Metabolites in bone marrow cells of wild-type FVB mice, positive-ion LC-MS

Total bone marrow was flushed from 12-week-old male wild-type FVB mice that had received daily intraperitoneal injections of PBS for 14 days. The mice were the vehicle-treated controls in a study of metformin and diabetes. Cells were extracted with cold 80% methanol and analysed by untargeted reversed-phase LC-MS in positive ion mode.

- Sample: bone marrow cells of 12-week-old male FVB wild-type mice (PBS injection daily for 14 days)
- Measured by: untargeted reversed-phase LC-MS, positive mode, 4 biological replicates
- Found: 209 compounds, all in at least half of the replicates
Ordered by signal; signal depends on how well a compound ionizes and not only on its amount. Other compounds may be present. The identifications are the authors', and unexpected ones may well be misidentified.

Metabolite	Found in
Valine	4/4
Choline	4/4
Phosphoric acid	4/4
Taurine	4/4
Guanidoacetic acid	4/4
CAR 2:0	4/4
Glutamic acid	4/4
Carnitine	4/4
4-Aminobutyraldehyde	4/4
Isoleucine	4/4
Citrulline	4/4
Glutathione	4/4
Aspartic acid	4/4
CAR 16:0	4/4
Ergothioneine	4/4
Phosphoethanolamine	4/4
Phosphocholine	4/4
Nicotinamide	4/4
Alanine	4/4
Proline	4/4
Betaine	4/4
CAR 3:0	4/4
Pantoic acid	4/4
Glycerophosphocholine	4/4
Acetylcholine	4/4
Threonine	4/4
Serine	4/4
Creatine	4/4
CAR 18:0	4/4
Methylhistamine	4/4
Ribitol	4/4
LPC 16:0	4/4
Hypoxanthine	4/4
Methionine	4/4
Asparagine	4/4
Phenylalanine	4/4
Aminoadipic acid	4/4
3-Hydroxyproline	4/4
Lysine	4/4
Cer 18:0;O2/17:0	4/4
Hypotaurine	4/4
CAR 18:1	4/4
Tyrosine	4/4
Hydroxyhydroquinone	4/4
Histidine	4/4
CAR 4:0	4/4
Sarcosine	4/4
Homocysteic acid	4/4
2-Aminoethylphosphonic acid	4/4
Glycine	4/4
CAR 18:2	4/4
PE 18:0_18:0	4/4
Pyroglutamic acid	4/4
CAR 12:0	4/4
Glycerophosphoethanolamine	4/4
Glutamine	4/4
Arginine	4/4
2-Pyrrolidinone	4/4
Betaine aldehyde	4/4
Spermine	4/4
Putrescine	4/4
AMP	4/4
2-Aminoadipic acid	4/4
Glyceric acid	4/4
LPC 18:2	4/4
2-Methylbutyrylcarnitine	4/4
Pyridoxal	4/4
N1-Acetylspermidine	4/4
1,3-Dimethylurea	4/4
Hydroxylysine	4/4
CAR 6:0	4/4
N-Acetylputrescine	4/4
CAR 8:0	4/4
IMP	4/4
N-Acetylaspartic acid	4/4
N-Carbamoylputrescine	4/4
Adenosine	4/4
Cer 18:1;O2/16:0	4/4
Hydroxybutyric acid	4/4
Sulfite	4/4
Trigonelline	4/4
LPC 18:1	4/4
N-Acetylglutamic acid	4/4
Tryptophan	4/4
Mevalonic acid	4/4
LPS 22:1	4/4
Acetylserine	4/4
LPC 20:4	4/4
Arachidonic acid	4/4
Guanine	4/4
Cytidine	4/4
N-Acetylalanine	4/4
UDP-N-acetylgalactosamine	4/4
Trigonelline amide	4/4
Kynuramine	4/4
Aspartic acid 4-semialdehyde	4/4
Glycerol	4/4
Methylhistidine	4/4
4-Guanidinobutanamide	4/4
N-Methylurea	4/4
Tyramine	4/4
Cytosine	4/4
Ornithine	4/4
PC 10:0_11:0	4/4
Erythritol	4/4
GMP	4/4
Glutamic acid gamma-semialdehyde	4/4
4-Hydroxypyridine	4/4
Benzoic acid	4/4
Glutathione disulfide	4/4
Methylglutarylcarnitine	4/4
Inosine	4/4
ADMA	4/4
Skatole	4/4
Anthranilic acid	4/4
3-Methyl-2-oxovaleric acid	4/4
Homoserine	4/4
CMP	4/4
CDP-choline	4/4
Dopamine	4/4
delta-Tocopherol	4/4
Methylcytidine	4/4
Ketoleucine	4/4
cCMP	4/4
Cer 18:0;O2/13:0	4/4
Pyridoxamine	4/4
PC 10:0_13:0	4/4
LPC 24:0	4/4
CDP-ethanolamine	4/4
Cysteine-glutathione disulfide	4/4
gamma-Butyrolactone	4/4
Butyric acid	4/4
Selenocysteine	4/4
Diethanolamine	4/4
UMP	4/4
Glucose 6-phosphate	4/4
Arabitol	4/4
N6-Methyllysine	4/4
Cystathionine	4/4
Caprylic acid	4/4
Serotonin	4/4
N-Acetylserotonin	4/4
Uric acid	4/4
Cadaverine	4/4
Imidazoleacetic acid	4/4
Succinic acid	4/4
Agmatine	4/4
Histidinal	4/4
Urocanic acid	4/4
N2-Acetylornithine	4/4
CMP-N-acetylneuraminic acid	4/4
Dethiobiotin	4/4
Thiamine	4/4
Deoxycytidine	4/4
N-Acetylneuraminic acid	4/4
Allantoic acid	4/4
4-Guanidinobutanoic acid	4/4
Histidinol	4/4
Phosphorylcholine	4/4
Succinic semialdehyde	4/4
Docosanamide	4/4
N-Acetylcadaverine	4/4
NAD+	4/4
Kynurenic acid	4/4
Aminopropanol	4/4
PC 16:0_5:1	4/4
Glucose	4/4
UDP-galactose	4/4
DG 17:1_17:1	4/4
CAR 3:0;DC	4/4
Cer 18:0;O2/16:0	4/4
Thymine	4/4
Psychosine	4/4
Glyceraldehyde 3-phosphate	4/4
Formiminoglutamic acid	4/4
UDP	4/4
Histamine	4/4
Xylitol	4/4
ADP-ribose	4/4
N-Acetylglutamine	4/4
Cysteine	4/4
DG 17:2_18:0	4/4
N-Acryloylglycine	4/4
Biotinamide	4/4
Sphinganine	4/4
Cholic acid	4/4
Glucosamine 1-phosphate	4/4
Retinoic acid	4/4
Isovaleric acid	4/4
Carnosine	4/4
Pantothenic acid	4/4
Progesterone	4/4
Coumaric acid	4/4
Hydroxyglutamic acid	4/4
Glycocholic acid	4/4
LPE	4/4
Quinic acid	4/4
Arachidonoyl ethanolamide	4/4
Tryptophol	4/4
Testosterone	4/4
LPS 19:0	4/4
Biotin	4/4
Lauric acid	4/4
Phosphoserine	3/4
4-Pyridoxic acid	4/4
N-Acetylmethionine	4/4
Ribose 5-phosphate	4/4
Homovanillic acid	4/4
Sucrose	4/4

Valine, choline, taurine and phosphate head the list, followed by guanidinoacetate, acetylcarnitine, glutamate and free carnitine, which together reflect amino-acid, osmolyte and fatty-acid-transport metabolism in blood-forming cells. A series of acylcarnitines from short to long chain (C2, C3, C16, C18) is detected. Peak areas depend on how well each compound ionizes, so ranks across different chemical classes are only a rough guide to amount.